# A0A0D3DRJ8 – Peroxidase in Brassica oleracea

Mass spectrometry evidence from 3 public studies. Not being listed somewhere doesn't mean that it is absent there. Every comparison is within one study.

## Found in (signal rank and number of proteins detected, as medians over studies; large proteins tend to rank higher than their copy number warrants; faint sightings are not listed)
* leaf: no. 1900 of 5200 (1 study)

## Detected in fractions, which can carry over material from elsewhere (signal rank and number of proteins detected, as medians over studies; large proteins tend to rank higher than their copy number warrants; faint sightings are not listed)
* apoplast, extracellular vesicles: no. 170 of 890 (1 study)
* oral secretion, regurgitant (Pieris brassicae with Brassica oleracea): no. 130 of 480 (1 study)